## RAD23B (UV excision repair protein RAD23), Canis lupus

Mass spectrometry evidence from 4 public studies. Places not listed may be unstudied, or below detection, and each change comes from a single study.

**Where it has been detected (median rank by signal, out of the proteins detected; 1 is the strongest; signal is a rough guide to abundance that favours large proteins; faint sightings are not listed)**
- mammary tumor | rank 290 of 2000 (1 study)
- SI-6 cells (Canis lupus familiaris with Influenza A virus) | rank 290 of 1300 (1 study)
- MDCK cells (Canis lupus familiaris with Influenza A virus) | rank 300 of 1300 (1 study)
- endothelial colony-forming cells | rank 1300 of 7200 (1 study)

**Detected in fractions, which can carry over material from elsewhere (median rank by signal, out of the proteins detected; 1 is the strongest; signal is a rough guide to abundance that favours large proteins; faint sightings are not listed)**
- distal colon, mucus | rank 1000 of 3600 (1 study)
- jejunum, mucus | rank 1000 of 3500 (1 study)